Os09g0509200 (Pyruvate dehydrogenase E1 component subunit beta-2, mitochondrial), Oryza sativa

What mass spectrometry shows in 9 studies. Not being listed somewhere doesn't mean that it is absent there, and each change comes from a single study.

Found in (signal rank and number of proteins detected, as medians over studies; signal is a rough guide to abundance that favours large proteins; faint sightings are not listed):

- leaf (Oryza sativa with Magnaporthe oryzae) — #97 of 2300 (1 study)
- anther — #210 of 1700 (1 study)
- seed — #420 of 6000 (1 study)
- leaf — #460 of 6200 (5 studies, 150 to 560)
- shoot — #480 of 4300 (1 study)
- seedling — #500 of 4200 (1 study)
- shoot (Oryza sativa with Rhizoctonia solani) — #560 of 4300 (1 study)
- cultured cells — #590 of 1900 (1 study)

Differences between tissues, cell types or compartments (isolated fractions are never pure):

- Oryza sativa; seed vs leaf: 1.7-fold lower (n=3)